## ZCH321 – RNA-binding protein ZCH321, Trypanosoma brucei [Q57Y77]

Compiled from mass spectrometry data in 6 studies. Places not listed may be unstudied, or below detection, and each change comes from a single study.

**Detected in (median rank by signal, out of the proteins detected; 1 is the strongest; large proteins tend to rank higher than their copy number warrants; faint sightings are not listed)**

• cultured cells  #970 of 3200 (4 studies, 750 to 1500)

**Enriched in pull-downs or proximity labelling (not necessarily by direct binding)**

• anti-GFP pull-downs from cryomilled Trypanosoma brucei cells; TbVPS23 pull-down vs untagged control pull-down: 2.7-fold (n=2)
• anti-tag immunoprecipitates from sonicated digitonin-enriched organelles of Trypanosoma brucei procyclic cells; KAP68 pull-down vs wild-type control pull-down: 2.8-fold (n=4, technical repeats)